# ITSN2 – Uncharacterized protein in Gallus gallus

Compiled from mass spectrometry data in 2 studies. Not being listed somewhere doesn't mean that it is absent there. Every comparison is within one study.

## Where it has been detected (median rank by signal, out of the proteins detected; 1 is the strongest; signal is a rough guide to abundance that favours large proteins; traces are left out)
- bursa of Fabricius (Gallus gallus with Reticuloendotheliosis virus)	rank 1100 of 5600 (1 study)

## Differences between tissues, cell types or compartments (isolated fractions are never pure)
- migrasomes (collagen) vs cell body — Gallus gallus embryo cells — 1.6× lower (n=3)
- migrasomes (trypsin) vs cell body — Gallus gallus embryo cells — 1.6× lower (n=2)